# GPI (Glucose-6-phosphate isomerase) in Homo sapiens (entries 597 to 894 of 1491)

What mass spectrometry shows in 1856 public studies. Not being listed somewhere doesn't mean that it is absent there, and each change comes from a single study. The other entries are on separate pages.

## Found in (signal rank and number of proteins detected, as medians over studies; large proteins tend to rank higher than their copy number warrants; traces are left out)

  esophagus [no. 180 of 2800 (6 studies, 90 to 220)]
  C-33 A cells [no. 120 of 1400 (1 study)]
  MDA-MB-436 cells [no. 140 of 1600 (1 study)]
  aortic valve [no. 210 of 3800 (1 study)]
  foreskin fibroblasts [no. 180 of 3000 (3 studies, 140 to 350)]
  trophoblast stem cells [no. 240 of 5200 (2 studies, 150 to 330)]
  low-grade serous ovarian cancer cells [no. 200 of 3400 (1 study)]
  H460 cells [no. 240 of 4800 (2 studies, 66 to 400)]
  LN-18 cells [no. 160 of 2300 (1 study)]
  distal colon [no. 140 of 1600 (1 study)]
  IMR-32 cells [no. 190 of 3200 (1 study)]
  tear fluid [no. 160 of 2100 (8 studies, middle half 120 to 190)]
  bone marrow stromal stem cells [no. 210 of 3700 (1 study)]
  NT2-D1 cells [no. 240 of 4800 (1 study)]
  RT-112 cells [no. 170 of 2600 (2 studies, 160 to 190)]
  Huh7 cells (Homo sapiens with Severe acute respiratory syndrome coronavirus 2) [no. 260 of 5900 (2 studies, 190 to 340)]
  circulating osteoprogenitor cells [no. 180 of 2900 (1 study)]
  air-liquid interface bronchial epithelial cultures (Homo sapiens with Rhinovirus C) [no. 150 of 1900 (1 study)]
  hESC-derived organoids [no. 290 of 7200 (1 study)]
  seminal vesicle [no. 150 of 1800 (1 study)]
  MCF7-TR cells [no. 120 of 1300 (1 study)]
  motor cortex [no. 190 of 3000 (1 study)]
  SK-N-SH cells (Homo sapiens with West Nile virus) [no. 200 of 3200 (1 study)]
  EA.hy926 cells [no. 310 of 7900 (2 studies, 270 to 350)]
  hepatocyte spheroids [no. 200 of 3200 (3 studies, 190 to 260)]
  SK-N-SH cells (Homo sapiens with Japanese encephalitis virus) [no. 200 of 3200 (1 study)]
  heart [no. 170 of 2400 (6 studies, 86 to 250)]
  hTERT-BJ-5ta fibroblasts [no. 170 of 2300 (1 study)]
  OVCAR-8 cells [no. 270 of 6000 (3 studies, 230 to 360)]
  cholangiocytes [no. 300 of 7500 (1 study)]
  stem cell-derived cerebral organoids [no. 260 of 5600 (1 study)]
  ERα-CALUX cells [no. 240 of 4700 (1 study)]
  iPSC-derived cardiomyocytes [no. 240 of 4600 (8 studies, middle half 140 to 350)]
  Huh7 xenograft tumor (Homo sapiens with Mus musculus) [no. 230 of 4400 (1 study)]
  pancreatic stroma [no. 160 of 2000 (1 study)]
  pluripotent stem cell-derived neurons [no. 220 of 4100 (1 study)]
  proximal colon [no. 140 of 1600 (1 study)]
  skin organoid epidermis [no. 300 of 7100 (1 study)]
  lung [no. 200 of 3200 (10 studies, middle half 150 to 260)]
  Capan-2 cells [no. 220 of 3700 (2 studies, 180 to 260)]
  HLE-B3 cells [no. 240 of 4600 (1 study)]
  osteosarcoma cells [no. 300 of 7100 (1 study)]
  pluripotent stem cells [no. 270 of 5600 (1 study)]
  HaCaT cells [no. 160 of 2000 (8 studies, middle half 110 to 310)]
  skin [no. 180 of 2400 (14 studies, middle half 130 to 210)]
  adipose tissue mast cells [no. 200 of 3000 (1 study)]
  drain fluid [no. 140 of 1500 (1 study)]
  HT-1080 cells [no. 260 of 5000 (5 studies, 140 to 330)]
  mural thrombus [no. 150 of 1700 (1 study)]
  CHME3 cells [no. 220 of 3800 (1 study)]
  SK-N-BE(2) cells (Homo sapiens with Human alphaherpesvirus 3) [no. 270 of 5600 (1 study)]
  pancreatic stellate cells [no. 190 of 2600 (2 studies, 66 to 310)]
  cytotrophoblast progenitor cells [no. 200 of 2900 (1 study)]
  olfactory mucosa [no. 210 of 3300 (1 study)]
  dermal microvascular endothelial cells [no. 300 of 6700 (2 studies, 220 to 380)]
  leukemic stem/progenitor cells [no. 330 of 7800 (1 study)]
  H441 cells [no. 320 of 7600 (3 studies, 300 to 410)]
  SK-HEP-1 cells [no. 220 of 3600 (1 study)]
  RPE1 cells [no. 200 of 3000 (6 studies, 150 to 280)]
  OSU-CLL cells [no. 110 of 840 (1 study)]
  SNU-C5 cells (Homo sapiens with Escherichia coli) [no. 360 of 9100 (1 study)]
  786-O cells [no. 120 of 1100 (4 studies, 19 to 280)]
  skin fibroblasts [no. 240 of 3900 (8 studies, middle half 160 to 350)]
  meibomian gland carcinoma cells [no. 230 of 3800 (1 study)]
  skull [no. 250 of 4200 (2 studies, 160 to 340)]
  NALM-6 cells [no. 340 of 8100 (1 study)]
  RC-K8 cells [no. 340 of 7800 (1 study)]
  A2780 cells [no. 300 of 6100 (4 studies, 160 to 410)]
  SK-N-SH cells [no. 220 of 3300 (1 study)]
  pancreatic tumor stroma [no. 170 of 1900 (1 study)]
  SK-N-SH cells (Homo sapiens with Severe acute respiratory syndrome coronavirus 2) [no. 260 of 4600 (1 study)]
  naive B cells [no. 220 of 3300 (2 studies, 180 to 270)]
  HFFF-TERT fibroblasts (Homo sapiens with Human betaherpesvirus 5) [no. 330 of 7000 (2 studies, 150 to 510)]
  thrombus [no. 160 of 1800 (2 studies, 62 to 270)]
  Huh7 cells [no. 320 of 6500 (14 studies, middle half 250 to 420)]
  appendix [no. 180 of 2000 (1 study)]
  WI-38 cells [no. 200 of 2500 (1 study)]
  KARPAS-45 cells [no. 230 of 3400 (1 study)]
  meningioma [no. 110 of 760 (2 studies, 83 to 140)]
  AsPC-1 cells [no. 250 of 4000 (3 studies, 110 to 260)]
  EBC-1 cells [no. 280 of 5000 (2 studies, 150 to 410)]
  iPSC-derived dopaminergic neurons [no. 370 of 8800 (1 study)]
  MEL202 R625G-DEG cells [no. 360 of 7900 (1 study)]
  LNCaP-abl cells [no. 170 of 1900 (1 study)]
  skin mast cells [no. 220 of 2900 (1 study)]
  ileal surface epithelium [no. 130 of 1100 (1 study)]
  gingiva [no. 150 of 1400 (1 study)]
  liver spheroids [no. 240 of 3700 (2 studies, 150 to 340)]
  mobilized peripheral blood CD34+ cells [no. 370 of 8300 (1 study)]
  tonsil [no. 240 of 3600 (2 studies, 190 to 300)]
  T24 cells [no. 270 of 4400 (4 studies, 190 to 530)]
  bone marrow leukemic blasts [no. 190 of 2200 (1 study)]
  peritoneum [no. 74 of 320 (1 study)]
  HCC38 cells [no. 130 of 960 (1 study)]
  neural progenitor cells [no. 310 of 5700 (5 studies, 180 to 580)]
  hepatic stellate cells [no. 330 of 6400 (1 study)]
  anus [no. 210 of 2600 (1 study)]
  kidney organoids [no. 240 of 3500 (1 study)]
  prostate [no. 210 of 2500 (5 studies, 140 to 230)]
  myotubes [no. 210 of 2500 (3 studies, 58 to 280)]
  skin tumor [no. 250 of 3500 (2 studies, 130 to 360)]
  cortical neurons [no. 190 of 2200 (1 study)]
  A1847 cells [no. 280 of 4400 (1 study)]
  SNU-C5 cells [no. 380 of 8000 (1 study)]
  carotid atherosclerotic plaque [no. 230 of 3000 (2 studies, 140 to 320)]
  sonicate fluid [no. 180 of 1900 (2 studies, 170 to 200)]
  ES-2 cells [no. 300 of 4800 (1 study)]
  BEAS-2B cells [no. 210 of 2500 (3 studies, 130 to 270)]
  Tig120 fibroblasts [no. 250 of 3500 (1 study)]
  testis [no. 270 of 3900 (2 studies, 170 to 360)]
  HFF-1 cells [no. 290 of 4700 (4 studies, 140 to 570)]
  LN-229 cells [no. 190 of 2000 (2 studies, 150 to 230)]
  myospheres [no. 210 of 2500 (1 study)]
  osteoblasts [no. 360 of 7100 (1 study)]
  SUIT-2 cells [no. 220 of 2500 (1 study)]
  bone marrow [no. 270 of 3800 (2 studies, 95 to 440)]
  iPSC-derived cortical neurons [no. 320 of 5500 (2 studies, 180 to 460)]
  hematopoietic stem cells [no. 260 of 3500 (1 study)]
  sweat [no. 130 of 920 (2 studies, 130 to 140)]
  DKFZ-BT66 cells [no. 330 of 5700 (1 study)]
  metastatic tumor [no. 200 of 2100 (1 study)]
  surgical drain fluid [no. 180 of 1700 (1 study)]
  bile [no. 200 of 2000 (2 studies, 160 to 240)]
  low-grade serous ovarian carcinoma cell lines [no. 330 of 5500 (1 study)]
  esophageal epithelium [no. 220 of 2500 (1 study)]
  KYSE-270 cells [no. 400 of 8300 (1 study)]
  ABC-1 cells [no. 260 of 3300 (1 study)]
  LM2 cells [no. 390 of 7400 (1 study)]
  breast [no. 200 of 1900 (5 studies, 180 to 530)]
  femoral artery [no. 270 of 3600 (1 study)]
  SF188 cells [no. 240 of 2800 (1 study)]
  saliva (microbial community with Homo sapiens) [no. 150 of 1100 (1 study)]
  tear fluid and conjunctival cells [no. 150 of 1100 (1 study)]
  HFFF-TERT fibroblasts [no. 380 of 6900 (2 studies, 260 to 500)]
  RERF-LC-KJ cells [no. 260 of 3300 (1 study)]
  small airway [no. 240 of 2600 (1 study)]
  embryo [no. 160 of 1200 (1 study)]
  brain microvascular endothelial cells [no. 320 of 4900 (5 studies, 220 to 580)]
  olfactory neuroepithelial cells [no. 250 of 2900 (1 study)]
  diffuse intrinsic pontine glioma cells [no. 240 of 2600 (1 study)]
  differentiated neural progenitor cells [no. 360 of 5900 (1 study)]
  epithelial cells [no. 250 of 2900 (1 study)]
  hepatic progenitor cells [no. 270 of 3400 (1 study)]
  epithelium overlying fibroblastic foci [no. 240 of 2500 (1 study)]
  oral squamous cell carcinoma [no. 320 of 4600 (1 study)]
  MAST109 cells [no. 440 of 8700 (1 study)]
  T-ALL cells [no. 330 of 4800 (2 studies, 170 to 480)]
  Mast97 cells [no. 440 of 8700 (1 study)]
  cerebellar cortex [no. 160 of 1100 (2 studies, 23 to 300)]
  testicular peritubular cells [no. 240 of 2600 (2 studies, 140 to 340)]
  HFFF-TERT fibroblasts (Homo sapiens with Vaccinia virus) [no. 400 of 6900 (2 studies, 290 to 510)]
  nasal mucosa [no. 240 of 2400 (2 studies, 180 to 290)]
  meninges [no. 270 of 3100 (1 study)]
  seminal plasma [no. 140 of 780 (1 study)]
  fibroblastic foci [no. 220 of 2000 (2 studies, 140 to 290)]
  synovial fibroblasts [no. 230 of 2200 (3 studies, 96 to 570)]
  BT40 cells [no. 330 of 4600 (1 study)]
  iPSC-derived cardiac cells [no. 410 of 6800 (1 study)]
  BPH1 cells [no. 200 of 1600 (1 study)]
  duodenum [no. 180 of 1300 (2 studies, 160 to 200)]
  umbilical artery [no. 110 of 500 (1 study)]
  saliva [no. 110 of 520 (17 studies, middle half 74 to 120)]
  teratoma [no. 290 of 3400 (1 study)]
  endometrial stromal cells [no. 180 of 1300 (1 study)]
  BeWo b30 cells [no. 320 of 4000 (1 study)]
  stratum corneum [no. 300 of 3500 (1 study)]
  Expi293F cells [no. 300 of 3400 (1 study)]
  mature scar [no. 190 of 1400 (1 study)]
  SW1710 cells [no. 260 of 2500 (1 study)]
  MDA-MB-435 cells [no. 230 of 2000 (1 study)]
  HGEK-16 gingival keratinocytes (Homo sapiens with Aggregatibacter aphrophilus with Aggregatibacter actinomycetemcomitans) [no. 300 of 3300 (1 study)]
  thyroid [no. 230 of 1900 (3 studies, 200 to 390)]
  primary hepatocytes [no. 360 of 4900 (3 studies, 140 to 370)]
  bronchoalveolar lavage fluid [no. 220 of 1800 (5 studies, 160 to 460)]
  CHLA-266 cells [no. 270 of 2700 (1 study)]
  bronchoalveolar lavage fluid (Homo sapiens with Severe acute respiratory syndrome coronavirus 2) [no. 140 of 720 (1 study)]
  naive pluripotent stem cells [no. 350 of 4300 (1 study)]
  lymph node [no. 240 of 2000 (1 study)]
  Hs 578T cells [no. 400 of 5600 (2 studies, 130 to 670)]
  lung adenocarcinoma cells [no. 400 of 5600 (3 studies, 280 to 640)]
  brain organoids (Homo sapiens with Oropouche virus) [no. 380 of 5200 (1 study)]
  alveoli [no. 200 of 1400 (1 study)]
  HGEK-16 gingival keratinocytes (Homo sapiens with Aggregatibacter aphrophilus) [no. 310 of 3300 (1 study)]
  HD-MB03 cells [no. 360 of 4300 (2 studies, 300 to 410)]
  neural stem cell spheroids [no. 280 of 2600 (1 study)]
  glomerulus [no. 210 of 1400 (5 studies, 150 to 410)]
  iPSC-derived cardioids [no. 370 of 4600 (1 study)]
  SK-OV-3 cells [no. 320 of 3400 (6 studies, 79 to 1100)]
  1321N1 cells [no. 580 of 11000 (1 study)]
  cervix [no. 120 of 460 (1 study)]
  HGEK-16 gingival keratinocytes [no. 310 of 3100 (1 study)]
  HMC3 cells [no. 510 of 8100 (2 studies, 230 to 790)]
  skeletal muscle organoids [no. 170 of 920 (1 study)]
  melanoma tumor [no. 300 of 2700 (1 study)]
  hepatocyte-like cells [no. 330 of 3300 (1 study)]
  MO3.13 cells [no. 260 of 2000 (3 studies, 130 to 620)]
  tumor-associated macrophages [no. 390 of 4700 (2 studies, 74 to 710)]
  vestibular schwannoma [no. 130 of 530 (1 study)]
  embryoid bodies [no. 490 of 7200 (1 study)]
  liver perfusate [no. 76 of 170 (1 study)]
  semen [no. 210 of 1300 (2 studies, 190 to 220)]
  VM-Cub-1 cells [no. 290 of 2400 (1 study)]
  valve interstitial cells [no. 510 of 7600 (1 study)]
  cultured adipocytes [no. 460 of 6000 (1 study)]
  LGG275 astrocytoma cells [no. 430 of 5300 (1 study)]
  HGEK-16 gingival keratinocytes (Homo sapiens with Aggregatibacter actinomycetemcomitans) [no. 350 of 3300 (1 study)]
  kidney stone [no. 120 of 400 (1 study)]
  trigeminal ganglion [no. 290 of 2300 (1 study)]
  neural stem cells [no. 560 of 8400 (2 studies, 480 to 650)]
  OMM2.3 cells [no. 350 of 3300 (1 study)]
  aortic smooth muscle cells [no. 450 of 5300 (1 study)]
  neuroblastoma cells [no. 320 of 2700 (2 studies, 300 to 350)]
  451Lu cells [no. 390 of 4000 (1 study)]
  tubulointerstitium [no. 220 of 1300 (1 study)]
  HFF cells infected with parasites (Toxoplasma gondii with Homo sapiens) [no. 400 of 4000 (1 study)]
  hCMEC/D3 cells [no. 470 of 5500 (2 studies, 270 to 680)]
  mammary gland [no. 200 of 950 (1 study)]
  iPS cells [no. 370 of 3400 (5 studies, 180 to 800)]
  subplate [no. 190 of 830 (1 study)]
  dental pulp [no. 190 of 870 (1 study)]
  lung alveoli [no. 270 of 1700 (1 study)]
  OMM2.5 cells [no. 380 of 3400 (1 study)]
  fibroblasts [no. 500 of 5700 (6 studies, 290 to 570)]
  fibroblasts (Homo sapiens with Murine respirovirus) [no. 560 of 7300 (1 study)]
  follicular fluid [no. 210 of 980 (1 study)]
  Huh7 cells (Homo sapiens with Zika virus) [no. 280 of 1800 (1 study)]
  iPSC-derived cardiomyocyte differentiation culture [no. 440 of 4400 (1 study)]
  cerebral arteries [no. 140 of 430 (1 study)]
  intestine [no. 330 of 2400 (2 studies, 280 to 380)]
  pheochromocytoma cells [no. 410 of 3600 (1 study)]
  DKFZ-BT40 cells [no. 510 of 5600 (1 study)]
  D283 Med cells [no. 660 of 9600 (1 study)]
  giant cell tumor of bone cells [no. 570 of 7000 (1 study)]
  SGBS preadipocytes [no. 350 of 2600 (1 study)]
  RD cells (Homo sapiens with Enterovirus A71) [no. 350 of 2600 (1 study)]
  cerebellar white matter [no. 210 of 890 (1 study)]
  epidermis [no. 320 of 2100 (4 studies, 82 to 1100)]
  NT2 cells [no. 540 of 6100 (2 studies, 350 to 730)]
  skin dermal-epidermal junction [no. 210 of 920 (1 study)]
  proximal tubular epithelial cells [no. 560 of 6400 (1 study)]
  ovary [no. 430 of 3600 (2 studies, 240 to 610)]
  abdominal aorta [no. 170 of 600 (1 study)]
  sural nerve [no. 220 of 920 (1 study)]
  placenta [no. 280 of 1600 (3 studies, 170 to 840)]
  adipose-derived stem cells [no. 400 of 3100 (1 study)]
  brain capillary [no. 140 of 390 (1 study)]
  glioblastoma stem cells [no. 390 of 2900 (2 studies, 96 to 680)]
  exocrine pancreas [no. 550 of 5800 (2 studies, 350 to 750)]
  differentiated SH-SY5Y cells [no. 260 of 1300 (1 study)]
  Huh7 cells (Homo sapiens with Poliovirus) [no. 310 of 1800 (1 study)]
  craniopharyngioma [no. 440 of 3600 (1 study)]
  epiretinal membrane [no. 250 of 1200 (1 study)]
  medulla-derived Silk-Ovarioids [no. 180 of 580 (1 study)]
  H1975 cells [no. 410 of 3000 (1 study)]
  HK-2 cells [no. 510 of 4600 (2 studies, 420 to 600)]
  frontal lobe [no. 420 of 3000 (1 study)]
  small intestine epithelium [no. 230 of 890 (1 study)]
  epidermis of skin equivalent [no. 470 of 3700 (1 study)]
  iPSC-derived neural stem cells (Homo sapiens with Dengue virus) [no. 300 of 1500 (1 study)]
  cortical plate [no. 400 of 2600 (1 study)]
  NCM460 cells [no. 290 of 1300 (1 study)]
  SU.86.86 cells [no. 710 of 7900 (1 study)]
  Huh7 cells (Homo sapiens with Dengue virus) [no. 340 of 1800 (1 study)]
  prostate cancer cells [no. 540 of 4500 (4 studies, 99 to 940)]
  breast lobules [no. 240 of 900 (1 study)]
  temporal artery [no. 530 of 4200 (1 study)]
  occipital artery [no. 530 of 4200 (1 study)]
  B cells [no. 440 of 2900 (3 studies, 340 to 480)]
  placental villi (Homo sapiens with Zika virus) [no. 470 of 3200 (1 study)]
  PEO1 cells [no. 660 of 6300 (1 study)]
  menstrual blood-derived mesenchymal stem cells [no. 300 of 1300 (1 study)]
  iPSC-derived podocytes [no. 490 of 3400 (1 study)]
  ReN-derived astrocytes [no. 410 of 2300 (1 study)]
  cortex-derived Silk-Ovarioids [no. 210 of 580 (1 study)]
  alveolar type 2 epithelial cells [no. 440 of 2600 (1 study)]
  induced hepatocytes [no. 660 of 5900 (1 study)]
  arterial media [no. 220 of 670 (1 study)]
  iPSC-derived astrocytes [no. 720 of 6800 (4 studies, 200 to 2200)]
  spinal cord [no. 250 of 820 (1 study)]
  uterosacral ligament [no. 260 of 870 (1 study)]
  astrocytes (Homo sapiens with Severe acute respiratory syndrome coronavirus 2) [no. 670 of 5600 (1 study)]
  stem cell-derived islets [no. 620 of 4700 (1 study)]
  peripheral nerve [no. 190 of 450 (1 study)]
  NCI-H23 cells [no. 680 of 5400 (2 studies, 550 to 800)]
  WM989-A6-G3 cells [no. 160 of 280 (1 study)]
  dermis [no. 440 of 2300 (3 studies, 270 to 760)]
  striatum [no. 270 of 840 (1 study)]
  dental plaque (microbial community with Homo sapiens) [no. 470 of 2500 (1 study)]
  astrocytes [no. 600 of 4000 (3 studies, 340 to 790)]
  feces (microbial community with Homo sapiens) [no. 380 of 1600 (1 study)]
  iPSC-derived neural stem cells [no. 380 of 1500 (1 study)]
  HCT-15 cells [no. 750 of 5900 (2 studies, 160 to 1400)]
  OV231 cells [no. 830 of 7200 (1 study)]
  gastric tumor stroma [no. 390 of 1500 (1 study)]
  placental villi [no. 560 of 3200 (1 study)]
  outer annulus fibrosus [no. 390 of 1500 (1 study)]
  CuFi-5 cells [no. 610 of 3700 (1 study)]
  red blood cells [no. 220 of 490 (7 studies, 130 to 290)]